Protein content of formaldehyde-crosslinked Escherichia coli MG1655 whole-cell lysate [1-478 of 1912]

Escherichia coli K-12 MG1655 carrying an RpoC variant without a FLAG tag was grown to mid-log phase in LB broth at 37 °C and crosslinked with formaldehyde. The cleared lysate was precipitated with acetone and digested with trypsin. It served as the reference lysate for the anti-FLAG pull-down experiments in the same study.

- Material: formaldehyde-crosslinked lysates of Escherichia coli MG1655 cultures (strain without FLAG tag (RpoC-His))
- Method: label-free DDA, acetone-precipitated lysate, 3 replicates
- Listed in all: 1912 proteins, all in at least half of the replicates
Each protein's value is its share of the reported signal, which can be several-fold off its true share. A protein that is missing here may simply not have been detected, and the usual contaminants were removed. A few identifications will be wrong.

rank,gene,protein,amount (ppm)
1,tufA/tufB,Elongation factor Tu 1,29000
2,rplE,Large ribosomal subunit protein uL5,17000
3,ompA,Outer membrane protein A,14000
4,groEL,Chaperonin GroEL,13000
5,gapA,Glyceraldehyde-3-phosphate dehydrogenase A,13000
6,rpmB,Large ribosomal subunit protein bL28,10000
7,rpsD,Small ribosomal subunit protein uS4,10000
8,rpmC,Large ribosomal subunit protein uL29,10000
9,rpsG,Small ribosomal subunit protein uS7,10000
10,rplA,Large ribosomal subunit protein uL1,8900
11,eno,Enolase,8600
12,rplL,Large ribosomal subunit protein bL12,8500
13,hupA,DNA-binding protein HU-alpha,8400
14,tnaA,Tryptophanase,8300
15,rplK,Large ribosomal subunit protein uL11,8200
16,rpsC,Small ribosomal subunit protein uS3,7600
17,rplP,Large ribosomal subunit protein uL16,7600
18,rpmD,Large ribosomal subunit protein uL30,7500
19,rpsA,Small ribosomal subunit protein bS1,7400
20,rpsP,Small ribosomal subunit protein bS16,7400
21,rplF,Large ribosomal subunit protein uL6,7400
22,rplB,Large ribosomal subunit protein uL2,7300
23,rplD,Large ribosomal subunit protein uL4,7100
24,rplJ,Large ribosomal subunit protein uL10,7100
25,rplO,Large ribosomal subunit protein uL15,7000
26,pgk,Phosphoglycerate kinase,6900
27,rplI,Large ribosomal subunit protein bL9,6800
28,rpsE,Small ribosomal subunit protein uS5,6600
29,groES,Co-chaperonin GroES,6500
30,fusA,Elongation factor G,6500
31,rplU,Large ribosomal subunit protein bL21,6500
32,rplC,Large ribosomal subunit protein uL3,6400
33,dnaK,Chaperone protein DnaK,6300
34,rplX,Large ribosomal subunit protein uL24,5900
35,rpsJ,Small ribosomal subunit protein uS10,5900
36,rpsM,Small ribosomal subunit protein uS13,5800
37,rpsN,Small ribosomal subunit protein uS14,5700
38,rplS,Large ribosomal subunit protein bL19,5500
39,rpsS,Small ribosomal subunit protein uS19,5500
40,rpsT,Small ribosomal subunit protein bS20,5500
41,rpsI,Small ribosomal subunit protein uS9,5300
42,acpP,Acyl carrier protein,5200
43,lpdA,Dihydrolipoyl dehydrogenase,5100
44,rplM,Large ribosomal subunit protein uL13,5100
45,tig,Trigger factor,5100
46,ahpC,Alkyl hydroperoxide reductase C,4800
47,rplV,Large ribosomal subunit protein uL22,4700
48,rpsK,Small ribosomal subunit protein uS11,4700
49,rpsO,Small ribosomal subunit protein uS15,4600
50,aceE,Pyruvate dehydrogenase E1 component,4500
51,rplQ,Large ribosomal subunit protein bL17,4500
52,rpsU,Small ribosomal subunit protein bS21,4500
53,sohB,Probable protease SohB,4500
54,fbaA,Fructose-bisphosphate aldolase class 2,4400
55,ribE,"6,7-dimethyl-8-ribityllumazine synthase",4300
56,rpsF,Small ribosomal subunit protein bS6,4300
57,rpsB,Small ribosomal subunit protein uS2,4200
58,atpD,ATP synthase subunit beta,4200
59,ptsH,Phosphocarrier protein HPr,4100
60,serS,Serine--tRNA ligase,4000
61,mdh,Malate dehydrogenase,4000
62,rpsL,Small ribosomal subunit protein uS12,3900
63,tsf,Elongation factor Ts,3900
64,zapB,Cell division protein ZapB,3900
65,fabI,Enoyl-[acyl-carrier-protein] reductase [NADH] FabI,3800
66,crr,PTS system glucose-specific EIIA component,3700
67,rpsR,Small ribosomal subunit protein bS18,3700
68,rplT,Large ribosomal subunit protein bL20,3500
69,hns,DNA-binding protein H-NS,3500
70,rpsH,Small ribosomal subunit protein uS8,3300
71,aceF,Dihydrolipoyllysine-residue acetyltransferase component of pyruvate dehydrogenase complex,3200
72,rplY,Large ribosomal subunit protein bL25,3100
73,atpA,ATP synthase subunit alpha,3100
74,rnb,Exoribonuclease 2,3000
75,cspC,Cold shock-like protein CspC,2900
76,rbsB,Ribose import binding protein RbsB,2900
77,malE,Maltose/maltodextrin-binding periplasmic protein,2800
78,gltA,Citrate synthase,2700
79,clpP,ATP-dependent Clp protease proteolytic subunit,2700
80,gatY,"D-tagatose-1,6-bisphosphate aldolase subunit GatY",2700
81,atpC,ATP synthase epsilon chain,2600
82,glyA,Serine hydroxymethyltransferase,2600
83,ackA,Acetate kinase,2600
84,rplN,Large ribosomal subunit protein uL14,2600
85,rpmG,Large ribosomal subunit protein bL33,2500
86,talB,Transaldolase B,2500
87,glpK,Glycerol kinase,2500
88,tpx,Thiol peroxidase,2500
89,rpoB,DNA-directed RNA polymerase subunit beta,2500
90,rpoA,DNA-directed RNA polymerase subunit alpha,2400
91,gpmA,"2,3-bisphosphoglycerate-dependent phosphoglycerate mutase",2400
92,icd,Isocitrate dehydrogenase [NADP],2300
93,gnd,"6-phosphogluconate dehydrogenase, decarboxylating",2300
94,pflB,Formate acetyltransferase 1,2300
95,aceA,Isocitrate lyase,2200
96,sdhB,Succinate dehydrogenase iron-sulfur subunit,2200
97,ptsI,Phosphoenolpyruvate-protein phosphotransferase,2200
98,rpoC,DNA-directed RNA polymerase subunit beta',2200
99,atpH,ATP synthase subunit delta,2100
100,glyS,Glycine--tRNA ligase beta subunit,2100
101,cyoA,Cytochrome bo(3) ubiquinol oxidase subunit 2,2100
102,acnB,Aconitate hydratase B,2100
103,pckA,Phosphoenolpyruvate carboxykinase (ATP),2100
104,rpsQ,Small ribosomal subunit protein uS17,2100
105,htpG,Chaperone protein HtpG,2000
106,hupB,DNA-binding protein HU-beta,2000
107,sdhA,Succinate dehydrogenase flavoprotein subunit,2000
108,aspA,Aspartate ammonia-lyase,2000
109,cspE,Cold shock-like protein CspE,2000
110,cmk,Cytidylate kinase,1900
111,fabB,3-oxoacyl-[acyl-carrier-protein] synthase 1,1900
112,rpmH,Large ribosomal subunit protein bL34,1900
113,ettA,Energy-dependent translational throttle protein EttA,1900
114,glpD,Aerobic glycerol-3-phosphate dehydrogenase,1900
115,fepA,Ferrienterobactin receptor,1800
116,sucB,Dihydrolipoyllysine-residue succinyltransferase component of 2-oxoglutarate dehydrogenase complex,1800
117,rplR,Large ribosomal subunit protein uL18,1800
118,efp,Elongation factor P,1800
119,upp,Uracil phosphoribosyltransferase,1800
120,purA,Adenylosuccinate synthetase,1800
121,fabG,3-oxoacyl-[acyl-carrier-protein] reductase FabG,1800
122,secB,Protein-export protein SecB,1700
123,gpmI,"2,3-bisphosphoglycerate-independent phosphoglycerate mutase",1700
124,adk,Adenylate kinase,1700
125,ndk,Nucleoside diphosphate kinase,1700
126,mglB,D-galactose/methyl-galactoside binding periplasmic protein MglB,1700
127,polA,DNA polymerase I,1700
128,infC,Translation initiation factor IF-3,1600
129,uspA,Universal stress protein A,1600
130,proS,Proline--tRNA ligase,1600
131,ahpF,Alkyl hydroperoxide reductase subunit F,1600
132,dapD,"2,3,4,5-tetrahydropyridine-2,6-dicarboxylate N-succinyltransferase",1600
133,purB,Adenylosuccinate lyase,1600
134,folC,Dihydrofolate synthase/folylpolyglutamate synthase,1600
135,tktA,Transketolase 1,1600
136,sucC,Succinate--CoA ligase [ADP-forming] subunit beta,1500
137,accC,Biotin carboxylase,1500
138,pnp,Polyribonucleotide nucleotidyltransferase,1500
139,sucA,2-oxoglutarate dehydrogenase E1 component,1500
140,guaA,GMP synthase [glutamine-hydrolyzing],1500
141,sdaB,L-serine dehydratase 2,1500
142,malK,Maltose/maltodextrin import ATP-binding protein MalK,1500
143,sodA,Superoxide dismutase [Mn],1500
144,clpB,Chaperone protein ClpB,1500
145,aldA,Lactaldehyde dehydrogenase,1400
146,raiA,Ribosome-associated inhibitor A,1400
147,yajG,Uncharacterized lipoprotein YajG,1400
148,glpQ,"Glycerophosphodiester phosphodiesterase, periplasmic",1400
149,nusG,Transcription termination/antitermination protein NusG,1400
150,dnaE,DNA polymerase III subunit alpha,1400
151,ftsZ,Cell division protein FtsZ,1400
152,glmS,Glutamine--fructose-6-phosphate aminotransferase [isomerizing],1400
153,rpmF,Large ribosomal subunit protein bL32,1400
154,gadA,Glutamate decarboxylase alpha,1400
155,infB,Translation initiation factor IF-2,1400
156,slyD,FKBP-type peptidyl-prolyl cis-trans isomerase SlyD,1400
157,asd,Aspartate-semialdehyde dehydrogenase,1400
158,gmhA,Phosphoheptose isomerase,1400
159,gadB,Glutamate decarboxylase beta,1300
160,pepD,Cytosol non-specific dipeptidase,1300
161,valS,Valine--tRNA ligase,1300
162,pheT,Phenylalanine--tRNA ligase beta subunit,1300
163,rho,Transcription termination factor Rho,1300
164,pykF,Pyruvate kinase I,1300
165,dksA,RNA polymerase-binding transcription factor DksA,1300
166,iscS,Cysteine desulfurase IscS,1300
167,nuoG,NADH-quinone oxidoreductase subunit G,1300
168,tsx,Nucleoside-specific channel-forming protein Tsx,1300
169,rpmA,Large ribosomal subunit protein bL27,1300
170,nusA,Transcription termination/antitermination protein NusA,1300
171,pyrG,CTP synthase,1200
172,asnS,Asparagine--tRNA ligase,1200
173,nuoF,NADH-quinone oxidoreductase subunit F,1200
174,fabH,Beta-ketoacyl-[acyl-carrier-protein] synthase III,1200
175,ygeR,Uncharacterized lipoprotein YgeR,1200
176,yidC,Membrane protein insertase YidC,1200
177,lysU,"Lysine--tRNA ligase, heat inducible",1200
178,fabF,3-oxoacyl-[acyl-carrier-protein] synthase 2,1200
179,rluC,Ribosomal large subunit pseudouridine synthase C,1200
180,trpS,Tryptophan--tRNA ligase,1200
181,obgE,GTPase ObgE/CgtA,1200
182,pykA,Pyruvate kinase II,1200
183,stpA,DNA-binding protein StpA,1100
184,luxS,S-ribosylhomocysteine lyase,1100
185,prs,Ribose-phosphate pyrophosphokinase,1100
186,treC,Trehalose-6-phosphate hydrolase,1100
187,grpE,Protein GrpE,1100
188,alaS,Alanine--tRNA ligase,1100
189,gatZ,"D-tagatose-1,6-bisphosphate aldolase subunit GatZ",1100
190,ridA,2-iminobutanoate/2-iminopropanoate deaminase,1100
191,skp,Chaperone protein Skp,1100
192,udp,Uridine phosphorylase,1000
193,gcvP,Glycine dehydrogenase (decarboxylating),1000
194,dps,DNA protection during starvation protein,1000
195,leuS,Leucine--tRNA ligase,1000
196,ppiB,Peptidyl-prolyl cis-trans isomerase B,1000
197,rpoZ,DNA-directed RNA polymerase subunit omega,1000
198,yajQ,Nucleotide-binding protein YajQ,1000
199,cysK,Cysteine synthase A,1000
200,lhgD,L-2-hydroxyglutarate dehydrogenase,1000
201,ileS,Isoleucine--tRNA ligase,1000
202,aspS,Aspartate--tRNA ligase,1000
203,ndh,Type II NADH:quinone oxidoreductase,1000
204,fabD,Malonyl CoA-acyl carrier protein transacylase,1000
205,wzzB,Chain length determinant protein,990
206,argS,Arginine--tRNA ligase,990
207,frr,Ribosome-recycling factor,990
208,lysS,Lysine--tRNA ligase,980
209,thiI,tRNA sulfurtransferase,980
210,pgi,Glucose-6-phosphate isomerase,970
211,cyoB,Cytochrome bo(3) ubiquinol oxidase subunit 1,970
212,aroK,Shikimate kinase 1,950
213,fabA,3-hydroxydecanoyl-[acyl-carrier-protein] dehydratase,950
214,eda,KHG/KDPG aldolase,940
215,maeB,NADP-dependent malic enzyme,940
216,grxD,Glutaredoxin 4,940
217,clpX,ATP-dependent Clp protease ATP-binding subunit ClpX,930
218,hflK,Modulator of FtsH protease HflK,930
219,lpp,Major outer membrane lipoprotein Lpp,920
220,infA,Translation initiation factor IF-1,920
221,accA,Acetyl-coenzyme A carboxylase carboxyl transferase subunit alpha,910
222,sucD,Succinate--CoA ligase [ADP-forming] subunit alpha,910
223,yajC,Sec translocon accessory complex subunit YajC,900
224,dnaJ,Chaperone protein DnaJ,900
225,adhE,Bifunctional aldehyde-alcohol dehydrogenase AdhE,890
226,ompC,Outer membrane porin C,890
227,pta,Phosphate acetyltransferase,890
228,acrA,Multidrug efflux pump subunit AcrA,890
229,atpF,ATP synthase subunit b,890
230,glnS,Glutamine--tRNA ligase,880
231,atpB,ATP synthase subunit a,880
232,guaB,Inosine-5'-monophosphate dehydrogenase,870
233,crp,DNA-binding transcriptional dual regulator CRP,870
234,fkpA,FKBP-type peptidyl-prolyl cis-trans isomerase FkpA,870
235,gyrB,DNA gyrase subunit B,870
236,rpiA,Ribose-5-phosphate isomerase A,870
237,glnA,Glutamine synthetase,860
238,grcA,Autonomous glycyl radical cofactor,860
239,ychF,Ribosome-binding ATPase YchF,850
240,mreB,Cell shape-determining protein MreB,840
241,ppc,Phosphoenolpyruvate carboxylase,840
242,bipA,Large ribosomal subunit assembly factor BipA,840
243,trxA,Thioredoxin 1,840
244,aspC,Aspartate aminotransferase,830
245,deaD,ATP-dependent RNA helicase DeaD,820
246,ribB,"3,4-dihydroxy-2-butanone 4-phosphate synthase",820
247,proQ,RNA chaperone ProQ,810
248,treB,PTS system trehalose-specific EIIBC component,810
249,fklB,FKBP-type 22 kDa peptidyl-prolyl cis-trans isomerase,810
250,gatA,PTS system galactitol-specific EIIA component,800
251,sspA,Stringent starvation protein A,800
252,thrA,Bifunctional aspartokinase/homoserine dehydrogenase 1,790
253,cpxR,Transcriptional regulatory protein CpxR,790
254,deoC,Deoxyribose-phosphate aldolase,790
255,uspG,Universal stress protein UP12,780
256,fumA,"Fumarate hydratase class I, aerobic",780
257,fis,DNA-binding protein Fis,780
258,rnr,Ribonuclease R,770
259,accD,Acetyl-coenzyme A carboxylase carboxyl transferase subunit beta,770
260,cnoX,Chaperedoxin,770
261,lipA,Lipoyl synthase,760
262,degP,Periplasmic serine endoprotease DegP,750
263,mgsA,Methylglyoxal synthase,740
264,rne,Ribonuclease E,740
265,hdeB,Acid stress chaperone HdeB,740
266,arcA,Aerobic respiration control protein ArcA,740
267,tdcE,PFL-like enzyme TdcE,740
268,ftsH,ATP-dependent zinc metalloprotease FtsH,730
269,gltX,Glutamate--tRNA ligase,720
270,galU,UTP--glucose-1-phosphate uridylyltransferase,710
271,nrdB,Ribonucleoside-diphosphate reductase 1 subunit beta,710
272,secD,Protein translocase subunit SecD,710
273,yqhD,NADPH-dependent aldehyde reductase YqhD,710
274,oppA,Periplasmic oligopeptide-binding protein OppA,700
275,yqjD,Uncharacterized protein YqjD,700
276,hldD,ADP-L-glycero-D-manno-heptose-6-epimerase,700
277,atpG,ATP synthase gamma chain,700
278,menB,"1,4-dihydroxy-2-naphthoyl-CoA synthase",700
279,fkpB,FKBP-type 16 kDa peptidyl-prolyl cis-trans isomerase,690
280,galF,UTP--glucose-1-phosphate uridylyltransferase,690
281,rplW,Large ribosomal subunit protein uL23,690
282,pgm,Phosphoglucomutase,690
283,thrC,Threonine synthase,690
284,metK,S-adenosylmethionine synthase,680
285,kdsA,2-dehydro-3-deoxyphosphooctonate aldolase,680
286,gyrA,DNA gyrase subunit A,680
287,hemL,"Glutamate-1-semialdehyde 2,1-aminomutase",680
288,rapA,RNA polymerase-associated protein RapA,680
289,hslU,ATP-dependent protease ATPase subunit HslU,670
290,cysS,Cysteine--tRNA ligase,670
291,minD,Septum site-determining protein MinD,660
292,trxB,Thioredoxin reductase,660
293,yeaD,Putative glucose-6-phosphate 1-epimerase,660
294,asnB,Asparagine synthetase B [glutamine-hydrolyzing],650
295,kbaZ,"D-tagatose-1,6-bisphosphate aldolase subunit KbaZ",650
296,waaO,Lipopolysaccharide glucosyltransferase WaaO,650
297,nrdA,Ribonucleoside-diphosphate reductase 1 subunit alpha,630
298,accB,Biotin carboxyl carrier protein of acetyl-CoA carboxylase,630
299,can,Carbonic anhydrase 2,630
300,sodB,Superoxide dismutase [Fe],630
301,elbB,Glyoxalase ElbB,620
302,nuoC,NADH-quinone oxidoreductase subunit C/D,620
303,ygfZ,tRNA-modifying protein YgfZ,620
304,hslV,ATP-dependent protease subunit HslV,620
305,yfcE,Phosphodiesterase YfcE,620
306,fimA,"Type-1 fimbrial protein, A chain",610
307,prlC,Oligopeptidase A,610
308,dhaK,"PEP-dependent dihydroxyacetone kinase, dihydroxyacetone-binding subunit DhaK",610
309,maoP,Macrodomain Ori protein,610
310,metG,Methionine--tRNA ligase,610
311,secA,Protein translocase subunit SecA,610
312,ybeZ,PhoH-like protein,600
313,eutL,Bacterial microcompartment shell protein EutL,600
314,ybeD,UPF0250 protein YbeD,600
315,hflC,Modulator of FtsH protease HflC,590
316,rfbB,"dTDP-glucose 4,6-dehydratase 1",590
317,yhbY,RNA-binding protein YhbY,590
318,selD,"Selenide, water dikinase",580
319,hemB,Delta-aminolevulinic acid dehydratase,580
320,frmA,S-(hydroxymethyl)glutathione dehydrogenase,570
321,dacA,D-alanyl-D-alanine carboxypeptidase DacA,570
322,tmaR,Pole-localizer protein TmaR,570
323,lon,Lon protease,570
324,malP,Maltodextrin phosphorylase,570
325,srlB,PTS system glucitol/sorbitol-specific EIIA component,560
326,yafK,"Putative L,D-transpeptidase YafK",560
327,secY,Protein translocase subunit SecY,560
328,ydbK,Probable pyruvate-flavodoxin oxidoreductase,560
329,lldD,L-lactate dehydrogenase,560
330,manX,PTS system mannose-specific EIIAB component,560
331,gatC,PTS system galactitol-specific EIIC component,560
332,nfuA,Fe/S biogenesis protein NfuA,550
333,fur,Ferric uptake regulation protein,550
334,slp,Outer membrane protein Slp,550
335,aceB,Malate synthase A,550
336,rfbA,Glucose-1-phosphate thymidylyltransferase 1,550
337,cyaA,Adenylate cyclase,540
338,putA,Bifunctional protein PutA,540
339,malM,Maltose operon periplasmic protein,540
340,lepA,Elongation factor 4,540
341,pmbA,Metalloprotease PmbA,530
342,glmU,Bifunctional protein GlmU,530
343,elaB,Protein ElaB,530
344,serC,Phosphoserine aminotransferase,530
345,mdoG,Glucans biosynthesis protein G,530
346,mnmA,tRNA-specific 2-thiouridylase MnmA,530
347,hscA,Chaperone protein HscA,530
348,osmE,Osmotically-inducible putative lipoprotein OsmE,530
349,yibN,Uncharacterized protein YibN,530
350,prfC,Peptide chain release factor RF3,530
351,tdh,L-threonine 3-dehydrogenase,530
352,speE,Polyamine aminopropyltransferase,520
353,sdaC,Serine transporter SdaC,520
354,metQ,D-methionine-binding lipoprotein MetQ,520
355,fumB,"Fumarate hydratase class I, anaerobic",520
356,galM,Aldose 1-epimerase,520
357,deoB,Phosphopentomutase,520
358,sthA,Soluble pyridine nucleotide transhydrogenase,510
359,pepN,Aminopeptidase N,510
360,greA,Transcription elongation factor GreA,500
361,ycbZ,Putative Lon protease homolog,490
362,ptsG,PTS system glucose-specific EIICB component,490
363,pfkA,ATP-dependent 6-phosphofructokinase isozyme 1,480
364,ydfG,NADP-dependent 3-hydroxy acid dehydrogenase YdfG,480
365,pheS,Phenylalanine--tRNA ligase alpha subunit,480
366,ddlA,D-alanine--D-alanine ligase A,480
367,grxB,Glutaredoxin 2,470
368,glmM,Phosphoglucosamine mutase,470
369,ppiC,Peptidyl-prolyl cis-trans isomerase C,470
370,rhlB,ATP-dependent RNA helicase RhlB,470
371,purU,Formyltetrahydrofolate deformylase,470
372,pyrH,Uridylate kinase,470
373,kbl,2-amino-3-ketobutyrate coenzyme A ligase,470
374,hinT,Purine nucleoside phosphoramidase,470
375,arcB,Aerobic respiration control sensor protein ArcB,470
376,apt,Adenine phosphoribosyltransferase,470
377,uspE,Universal stress protein E,460
378,yiaF,Uncharacterized protein YiaF,460
379,tpiA,Triosephosphate isomerase,460
380,xthA,Exodeoxyribonuclease III,460
381,hldE,Bifunctional protein HldE,460
382,ycaO,Ribosomal protein S12 methylthiotransferase accessory factor YcaO,460
383,rraB,Regulator of ribonuclease activity B,460
384,yaaA,DNA-binding and peroxide stress resistance protein YaaA,460
385,hchA,Protein/nucleic acid deglycase 1,450
386,bcp,Peroxiredoxin Bcp,450
387,ssb,Single-stranded DNA-binding protein,450
388,mtlA,PTS system mannitol-specific EIICBA component,450
389,hisS,Histidine--tRNA ligase,450
390,bfr,Bacterioferritin,450
391,potD,Spermidine/putrescine-binding periplasmic protein,450
392,recA,Protein RecA,450
393,yfiF,Uncharacterized tRNA/rRNA methyltransferase YfiF,440
394,zapG,Z-ring associated protein G,440
395,rbfA,30S ribosome-binding factor,430
396,zwf,Glucose-6-phosphate 1-dehydrogenase,430
397,gcvH,Glycine cleavage system H protein,430
398,fbp,"Fructose-1,6-bisphosphatase class 1",430
399,ihfB,Integration host factor subunit beta,430
400,glk,Glucokinase,420
401,dsbA,Thiol:disulfide interchange protein DsbA,420
402,ghrB,Glyoxylate/hydroxypyruvate reductase B,420
403,dadA,D-amino acid dehydrogenase,420
404,maeA,NAD-dependent malic enzyme,420
405,grxC,Glutaredoxin 3,420
406,rsfS,Ribosomal silencing factor RsfS,420
407,yfdI,Uncharacterized protein YfdI,420
408,nfsB,Oxygen-insensitive NAD(P)H nitroreductase,410
409,glyQ,Glycine--tRNA ligase alpha subunit,410
410,nusB,Transcription antitermination protein NusB,410
411,tyrS,Tyrosine--tRNA ligase,410
412,nagB,Glucosamine-6-phosphate deaminase,410
413,ybiS,"Probable L,D-transpeptidase YbiS",410
414,usg,USG-1 protein,410
415,ycfP,UPF0227 protein YcfP,410
416,bamC,Outer membrane protein assembly factor BamC,410
417,erpA,Iron-sulfur cluster insertion protein ErpA,410
418,yfeX,Dye-decolorizing peroxidase YfeX,410
419,dgoD,D-galactonate dehydratase,400
420,mukB,Chromosome partition protein MukB,400
421,ppsA,Phosphoenolpyruvate synthase,400
422,def,Peptide deformylase,400
423,murE,"UDP-N-acetylmuramoyl-L-alanyl-D-glutamate--2,6-diaminopimelate ligase",400
424,cspD,Cold shock-like protein CspD,400
425,hfq,RNA-binding protein Hfq,400
426,ftnA,Bacterial non-heme ferritin,390
427,gph,Phosphoglycolate phosphatase,390
428,bamB,Outer membrane protein assembly factor BamB,390
429,miaB,tRNA-2-methylthio-N(6)-dimethylallyladenosine synthase,390
430,rpoD,RNA polymerase sigma factor RpoD,390
431,emrA,Multidrug export protein EmrA,390
432,ppiD,Periplasmic chaperone PpiD,390
433,crl,Sigma factor-binding protein Crl,390
434,hemF,Oxygen-dependent coproporphyrinogen-III oxidase,390
435,rodZ,Cytoskeleton protein RodZ,390
436,ubiE,Ubiquinone/menaquinone biosynthesis C-methyltransferase UbiE,380
437,dcrB,Inner membrane lipoprotein DcrB,380
438,speA,Biosynthetic arginine decarboxylase,380
439,rcsB,Transcriptional regulatory protein RcsB,380
440,nfsA,Oxygen-insensitive NADPH nitroreductase,380
441,ydgA,Protein YdgA,380
442,gmk,Guanylate kinase,380
443,pepB,Peptidase B,380
444,cydA,Cytochrome bd-I ubiquinol oxidase subunit 1,380
445,thrS,Threonine--tRNA ligase,380
446,katG,Catalase-peroxidase,380
447,deoA,Thymidine phosphorylase,380
448,tolB,Tol-Pal system protein TolB,380
449,suhB,Nus factor SuhB,370
450,trhP,tRNA hydroxylation protein P,370
451,rimM,Ribosome maturation factor RimM,370
452,ispG,4-hydroxy-3-methylbut-2-en-1-yl diphosphate synthase (flavodoxin),370
453,lldP,L-lactate permease,370
454,rpmE,Large ribosomal subunit protein bL31,370
455,osmY,Osmotically-inducible protein Y,370
456,hxpB,Hexitol phosphatase B,360
457,rbsK,Ribokinase,360
458,ycaC,Probable hydrolase YcaC,360
459,yfgM,Ancillary SecYEG translocon subunit,360
460,hslO,33 kDa chaperonin,360
461,fre,NAD(P)H-flavin reductase,360
462,iscU,Iron-sulfur cluster assembly scaffold protein IscU,360
463,manA,Mannose-6-phosphate isomerase,360
464,ldhA,D-lactate dehydrogenase,360
465,pspA,Phage shock protein A,360
466,secG,Protein-export membrane protein SecG,360
467,bamD,Outer membrane protein assembly factor BamD,360
468,uxuB,D-mannonate oxidoreductase,360
469,galE,UDP-glucose 4-epimerase,350
470,plsB,Glycerol-3-phosphate acyltransferase,350
471,aroB,3-dehydroquinate synthase,350
472,pepQ,Xaa-Pro dipeptidase,350
473,gutQ,Arabinose 5-phosphate isomerase GutQ,350
474,mscS,Small-conductance mechanosensitive channel,350
475,mtnN,5'-methylthioadenosine/S-adenosylhomocysteine nucleosidase,350
476,hdhA,7alpha-hydroxysteroid dehydrogenase,350
477,mprA,Transcriptional repressor MprA,340
478,dapA,4-hydroxy-tetrahydrodipicolinate synthase,340

Translation machinery dominates the top of the list: elongation factor Tu, elongation factor G, trigger factor and dozens of ribosomal proteins. Chaperones (GroEL, GroES, DnaK), glycolytic enzymes (GapA, enolase, phosphoglycerate kinase), the outer membrane porin OmpA and the nucleoid protein HU are also among the most abundant, as expected for actively growing cells. Tryptophanase ranks high, which is common in cells grown on the amino-acid-rich LB medium. Values are each protein's share of the total measured protein signal, not absolute amounts.